Gallus gallus large ribosomal subunit protein eL24 (NP_001308526.1)

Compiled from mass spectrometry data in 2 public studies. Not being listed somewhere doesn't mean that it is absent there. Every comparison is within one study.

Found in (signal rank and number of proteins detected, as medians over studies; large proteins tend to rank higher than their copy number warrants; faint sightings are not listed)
* upper beak epithelium: rank 180 of 1500 (1 study)
* egg tooth: rank 180 of 1400 (1 study)
* DF-1 cells (Gallus gallus with Infectious bursal disease virus): rank 310 of 2900 (1 study)
* DF-1 cells: rank 440 of 2800 (1 study)